# Acyl-coenzyme A oxidase (GLYMA_11G035200), Glycine max [I1LGS5]

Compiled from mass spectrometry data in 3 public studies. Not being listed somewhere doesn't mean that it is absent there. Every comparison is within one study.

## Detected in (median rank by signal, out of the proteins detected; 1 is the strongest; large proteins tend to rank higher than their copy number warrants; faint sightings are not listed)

- root — rank 480 of 5500 (1 study)
- leaf — rank 1100 of 4500 (2 studies, 1100 to 1200)

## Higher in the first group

- low phosphate vs high phosphate — first trifoliate leaves of soybean (Williams 82) seedlings grown hydroponically — 1.7-fold (n=3)